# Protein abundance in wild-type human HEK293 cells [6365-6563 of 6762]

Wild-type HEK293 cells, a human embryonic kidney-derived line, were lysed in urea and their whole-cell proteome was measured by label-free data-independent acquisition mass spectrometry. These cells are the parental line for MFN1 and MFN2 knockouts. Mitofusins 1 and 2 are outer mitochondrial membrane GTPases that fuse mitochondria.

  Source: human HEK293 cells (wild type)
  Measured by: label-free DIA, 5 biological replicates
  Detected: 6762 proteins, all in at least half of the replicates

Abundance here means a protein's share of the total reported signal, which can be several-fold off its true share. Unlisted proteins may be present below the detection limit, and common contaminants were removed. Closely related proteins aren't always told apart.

6365. SHB SH2 domain-containing adapter protein B: 6.5 ppm
6366. RRN3 RNA polymerase I-specific transcription initiation factor RRN3: 6.5 ppm
6367. DLX6 Homeobox protein DLX-6: 6.5 ppm
6368. SEPTIN5 Septin-5: 6.5 ppm
6369. SNTA1 Alpha-1-syntrophin: 6.5 ppm
6370. USP34 Ubiquitin carboxyl-terminal hydrolase 34: 6.5 ppm
6371. TRAF3 TNF receptor-associated factor 3: 6.5 ppm
6372. MCC Colorectal mutant cancer protein: 6.5 ppm
6373. HMGXB4 HMG domain-containing protein 4: 6.5 ppm
6374. GSTT2/GSTT2B Glutathione S-transferase theta-2: 6.5 ppm
6375. XPR1 Solute carrier family 53 member 1: 6.5 ppm
6376. FGD1 FYVE, RhoGEF and PH domain-containing protein 1: 6.5 ppm
6377. ARG1 Arginase-1: 6.5 ppm
6378. MEF2D Myocyte-specific enhancer factor 2D: 6.5 ppm
6379. MRNIP MRN complex-interacting protein: 6.4 ppm
6380. SNX13 Sorting nexin-13: 6.4 ppm
6381. MYADM Myeloid-associated differentiation marker: 6.4 ppm
6382. RADIL Ras-associating and dilute domain-containing protein: 6.4 ppm
6383. MLYCD Malonyl-CoA decarboxylase, mitochondrial: 6.4 ppm
6384. SIPA1L2 Signal-induced proliferation-associated 1-like protein 2: 6.4 ppm
6385. LIAS Lipoyl synthase, mitochondrial: 6.4 ppm
6386. KIAA0753 Protein moonraker: 6.4 ppm
6387. DIS3L DIS3-like exonuclease 1: 6.4 ppm
6388. ZNF773 Zinc finger protein 773: 6.4 ppm
6389. CEP112 Centrosomal protein of 112 kDa: 6.3 ppm
6390. SAMD11 Sterile alpha motif domain-containing protein 11: 6.3 ppm
6391. ZBTB11 Zinc finger and BTB domain-containing protein 11: 6.3 ppm
6392. ACSS2 Acetyl-coenzyme A synthetase, cytoplasmic: 6.3 ppm
6393. MAN1B1 Endoplasmic reticulum mannosyl-oligosaccharide 1,2-alpha-mannosidase: 6.3 ppm
6394. TMEM222 Transmembrane protein 222: 6.3 ppm
6395. FAAP100 Fanconi anemia core complex-associated protein 100: 6.3 ppm
6396. CEP120 Centrosomal protein of 120 kDa: 6.3 ppm
6397. BNIP3 BCL2/adenovirus E1B 19 kDa protein-interacting protein 3: 6.2 ppm
6398. DOP1B Protein DOP1B: 6.2 ppm
6399. VPS13D Intermembrane lipid transfer protein VPS13D: 6.2 ppm
6400. ATL1 Atlastin-1: 6.2 ppm
6401. DNAJC30 DnaJ homolog subfamily C member 30, mitochondrial: 6.2 ppm
6402. PHACTR2 Phosphatase and actin regulator 2: 6.2 ppm
6403. VPS37A Vacuolar protein sorting-associated protein 37A: 6.2 ppm
6404. MTUS1 Microtubule-associated tumor suppressor 1: 6.2 ppm
6405. RUNX3 Runt-related transcription factor 3: 6.2 ppm
6406. PLD6 Mitochondrial cardiolipin hydrolase: 6.2 ppm
6407. C6orf47 Uncharacterized protein C6orf47: 6.2 ppm
6408. HJURP Holliday junction recognition protein: 6.2 ppm
6409. KDM5A Lysine-specific demethylase 5A: 6.2 ppm
6410. NEO1 Neogenin: 6.2 ppm
6411. MADD MAP kinase-activating death domain protein: 6.2 ppm
6412. VEZF1 Vascular endothelial zinc finger 1: 6.2 ppm
6413. DTX3 Probable E3 ubiquitin-protein ligase DTX3: 6.2 ppm
6414. BRWD1 Bromodomain and WD repeat-containing protein 1: 6.2 ppm
6415. BCL2 Apoptosis regulator Bcl-2: 6.2 ppm
6416. BCL2L12 Bcl-2-like protein 12: 6.2 ppm
6417. MRTFB Myocardin-related transcription factor B: 6.1 ppm
6418. ANKRD11 Ankyrin repeat domain-containing protein 11: 6.1 ppm
6419. PLAUR Urokinase plasminogen activator surface receptor: 6.1 ppm
6420. TEX2 Testis-expressed protein 2: 6.1 ppm
6421. TLX1 T-cell leukemia homeobox protein 1: 6.1 ppm
6422. ANTXR1 Anthrax toxin receptor 1: 6.1 ppm
6423. XYLB Xylulose kinase: 6.1 ppm
6424. RNF170 E3 ubiquitin-protein ligase RNF170: 6.1 ppm
6425. EME1 Structure-specific endonuclease subunit EME1: 6.1 ppm
6426. USP6NL USP6 N-terminal-like protein: 6.1 ppm
6427. USP32 Ubiquitin carboxyl-terminal hydrolase 32: 6.1 ppm
6428. AGFG2 Arf-GAP domain and FG repeat-containing protein 2: 6 ppm
6429. EXOC6B Exocyst complex component 6B: 6 ppm
6430. PHLPP1 PH domain leucine-rich repeat-containing protein phosphatase 1: 6 ppm
6431. NHSL1 NHS-like protein 1: 6 ppm
6432. ZMYND11 Zinc finger MYND domain-containing protein 11: 6 ppm
6433. SPHK2 Sphingosine kinase 2: 6 ppm
6434. FCGRT IgG receptor FcRn large subunit p51: 6 ppm
6435. SIVA1 Apoptosis regulatory protein Siva: 5.9 ppm
6436. ZNF646 Zinc finger protein 646: 5.9 ppm
6437. NTN1 Netrin-1: 5.9 ppm
6438. ASXL2 Putative Polycomb group protein ASXL2: 5.9 ppm
6439. TESC Calcineurin B homologous protein 3: 5.9 ppm
6440. ZFP30 Zinc finger protein 30 homolog: 5.9 ppm
6441. ZNF608 Zinc finger protein 608: 5.9 ppm
6442. CEP78 Centrosomal protein of 78 kDa: 5.9 ppm
6443. ATF6 Cyclic AMP-dependent transcription factor ATF-6 alpha: 5.8 ppm
6444. ARL13B ADP-ribosylation factor-like protein 13B: 5.8 ppm
6445. MTIF3 Translation initiation factor IF-3, mitochondrial: 5.8 ppm
6446. FOXA1 Hepatocyte nuclear factor 3-alpha: 5.8 ppm
6447. PPFIA3 Liprin-alpha-3: 5.8 ppm
6448. ULK1 Serine/threonine-protein kinase ULK1: 5.8 ppm
6449. SYNE3 Nesprin-3: 5.8 ppm
6450. IFT172 Intraflagellar transport protein 172 homolog: 5.8 ppm
6451. TATDN2 3'-5' RNA nuclease TATDN2: 5.8 ppm
6452. MAP4K3 Mitogen-activated protein kinase kinase kinase kinase 3: 5.8 ppm
6453. EXO1 Exonuclease 1: 5.7 ppm
6454. ANKRD26 Ankyrin repeat domain-containing protein 26: 5.7 ppm
6455. RNF10 E3 ubiquitin-protein ligase RNF10: 5.7 ppm
6456. ZNF330 Zinc finger protein 330: 5.7 ppm
6457. PMS2 Mismatch repair endonuclease PMS2: 5.7 ppm
6458. HOOK2 Protein Hook homolog 2: 5.7 ppm
6459. NEK4 Serine/threonine-protein kinase Nek4: 5.6 ppm
6460. PRR14L Protein PRR14L: 5.6 ppm
6461. SPIRE1 Protein spire homolog 1: 5.6 ppm
6462. TNFRSF10D Tumor necrosis factor receptor superfamily member 10D: 5.6 ppm
6463. ARHGAP10 Rho GTPase-activating protein 10: 5.6 ppm
6464. DNMT3B DNA (cytosine-5)-methyltransferase 3B: 5.6 ppm
6465. BLTP3B Bridge-like lipid transfer protein family member 3B: 5.6 ppm
6466. ITGA3 Integrin alpha-3: 5.5 ppm
6467. TSC1 Hamartin: 5.5 ppm
6468. SMYD4 Protein-lysine N-methyltransferase SMYD4: 5.5 ppm
6469. MIB2 E3 ubiquitin-protein ligase MIB2: 5.5 ppm
6470. TMEM102 Transmembrane protein 102: 5.5 ppm
6471. PATJ InaD-like protein: 5.5 ppm
6472. AKAP10 A-kinase anchor protein 10, mitochondrial: 5.5 ppm
6473. POC5 Centrosomal protein POC5: 5.5 ppm
6474. RPGRIP1L Protein fantom: 5.5 ppm
6475. OTUB2 Ubiquitin thioesterase OTUB2: 5.5 ppm
6476. SLC9A1 Sodium/hydrogen exchanger 1: 5.4 ppm
6477. PLCB4 1-phosphatidylinositol 4,5-bisphosphate phosphodiesterase beta-4: 5.4 ppm
6478. SNAPC3 snRNA-activating protein complex subunit 3: 5.4 ppm
6479. FKBP7 Peptidyl-prolyl cis-trans isomerase FKBP7: 5.4 ppm
6480. KIAA1217 Sickle tail protein homolog: 5.4 ppm
6481. HOMEZ Homeobox and leucine zipper protein Homez: 5.4 ppm
6482. KCNAB2 Voltage-gated potassium channel subunit beta-2: 5.4 ppm
6483. SREBF2 Sterol regulatory element-binding protein 2: 5.4 ppm
6484. RAPGEF1 Rap guanine nucleotide exchange factor 1: 5.4 ppm
6485. MEX3D RNA-binding protein MEX3D: 5.4 ppm
6486. DOP1A Protein DOP1A: 5.4 ppm
6487. USP38 Ubiquitin carboxyl-terminal hydrolase 38: 5.4 ppm
6488. CPAP Centrosomal P4.1-associated protein: 5.4 ppm
6489. NMNAT1 Nicotinamide/nicotinic acid mononucleotide adenylyltransferase 1: 5.4 ppm
6490. ARHGAP29 Rho GTPase-activating protein 29: 5.4 ppm
6491. ZNF277 Zinc finger protein 277: 5.3 ppm
6492. SGSH N-sulphoglucosamine sulphohydrolase: 5.3 ppm
6493. P3H2 Prolyl 3-hydroxylase 2: 5.3 ppm
6494. RNF169 E3 ubiquitin-protein ligase RNF169: 5.3 ppm
6495. RIC1 Guanine nucleotide exchange factor subunit RIC1: 5.3 ppm
6496. ABCC10 ATP-binding cassette sub-family C member 10: 5.3 ppm
6497. FAT1 Protocadherin Fat 1: 5.3 ppm
6498. SENP5 Sentrin-specific protease 5: 5.3 ppm
6499. STK25 Serine/threonine-protein kinase 25: 5.3 ppm
6500. CENPT Centromere protein T: 5.3 ppm
6501. ZNF800 Zinc finger protein 800: 5.3 ppm
6502. DTNB Dystrobrevin beta: 5.2 ppm
6503. FHIP2B FHF complex subunit HOOK-interacting protein 2B: 5.2 ppm
6504. ZNF460 Zinc finger protein 460: 5.2 ppm
6505. BRPF3 Bromodomain and PHD finger-containing protein 3: 5.2 ppm
6506. ZSCAN25 Zinc finger and SCAN domain-containing protein 25: 5.2 ppm
6507. RIPK1 Receptor-interacting serine/threonine-protein kinase 1: 5.2 ppm
6508. RPUSD4 Pseudouridylate synthase RPUSD4, mitochondrial: 5.2 ppm
6509. NARF Nuclear prelamin A recognition factor: 5.2 ppm
6510. SECISBP2 Selenocysteine insertion sequence-binding protein 2: 5.1 ppm
6511. ZFYVE9 Zinc finger FYVE domain-containing protein 9: 5.1 ppm
6512. ABRAXAS1 BRCA1-A complex subunit Abraxas 1: 5.1 ppm
6513. ZEB1 Zinc finger E-box-binding homeobox 1: 5.1 ppm
6514. DIS3L2 DIS3-like exonuclease 2: 5.1 ppm
6515. PRXL2C Peroxiredoxin-like 2C: 5.1 ppm
6516. MAN2A2 Alpha-mannosidase 2x: 5.1 ppm
6517. PXDN Peroxidasin homolog: 5 ppm
6518. INPP1 Inositol polyphosphate 1-phosphatase: 5 ppm
6519. FAM110B Protein FAM110B: 5 ppm
6520. NFKBIL1 NF-kappa-B inhibitor-like protein 1: 5 ppm
6521. AP5S1 AP-5 complex subunit sigma-1: 4.9 ppm
6522. CENPN Centromere protein N: 4.9 ppm
6523. SLC38A10 Solute carrier family 38 member 10: 4.9 ppm
6524. CECR2 Chromatin remodeling regulator CECR2: 4.9 ppm
6525. BDP1 Transcription factor TFIIIB component B'' homolog: 4.9 ppm
6526. LIMCH1 LIM and calponin homology domains-containing protein 1: 4.9 ppm
6527. NPAT Protein NPAT: 4.9 ppm
6528. LCOR Ligand-dependent corepressor: 4.9 ppm
6529. SNX30 Sorting nexin-30: 4.9 ppm
6530. IFT56 Intraflagellar transport protein 56: 4.9 ppm
6531. ITGB3BP Centromere protein R: 4.9 ppm
6532. PHF21A PHD finger protein 21A: 4.8 ppm
6533. PDIK1L Serine/threonine-protein kinase PDIK1L: 4.8 ppm
6534. CAMKMT Calmodulin-lysine N-methyltransferase: 4.8 ppm
6535. ZBTB2 Zinc finger and BTB domain-containing protein 2: 4.8 ppm
6536. SENP6 Sentrin-specific protease 6: 4.8 ppm
6537. ZNF664 Zinc finger protein 664: 4.8 ppm
6538. FZR1 Fizzy-related protein homolog: 4.8 ppm
6539. DCAF12 DDB1- and CUL4-associated factor 12: 4.8 ppm
6540. TAOK3 Serine/threonine-protein kinase TAO3: 4.8 ppm
6541. MYO5C Unconventional myosin-Vc: 4.7 ppm
6542. GET1 Guided entry of tail-anchored proteins factor 1: 4.7 ppm
6543. ZBTB40 Zinc finger and BTB domain-containing protein 40: 4.7 ppm
6544. KCTD2 BTB/POZ domain-containing protein KCTD2: 4.7 ppm
6545. GTF3C6 General transcription factor 3C polypeptide 6: 4.7 ppm
6546. UBN1 Ubinuclein-1: 4.7 ppm
6547. WDR19 WD repeat-containing protein 19: 4.7 ppm
6548. RAB36 Ras-related protein Rab-36: 4.6 ppm
6549. LAMA4 Laminin subunit alpha-4: 4.6 ppm
6550. DNAAF2 Protein kintoun: 4.6 ppm
6551. ARHGAP18 Rho GTPase-activating protein 18: 4.6 ppm
6552. PIKFYVE 1-phosphatidylinositol 3-phosphate 5-kinase: 4.6 ppm
6553. MFSD8 Major facilitator superfamily domain-containing protein 8: 4.6 ppm
6554. GPRC5C G-protein coupled receptor family C group 5 member C: 4.6 ppm
6555. DHX32 Putative pre-mRNA-splicing factor ATP-dependent RNA helicase DHX32: 4.5 ppm
6556. FANCG Fanconi anemia group G protein: 4.5 ppm
6557. TMEM39B Transmembrane protein 39B: 4.5 ppm
6558. FNDC3B Fibronectin type III domain-containing protein 3B: 4.5 ppm
6559. MCRS1 Microspherule protein 1: 4.5 ppm
6560. HSPG2 Basement membrane-specific heparan sulfate proteoglycan core protein: 4.5 ppm
6561. STON2 Stonin-2: 4.5 ppm
6562. EML3 Echinoderm microtubule-associated protein-like 3: 4.5 ppm
6563. ROBO1 Roundabout homolog 1: 4.4 ppm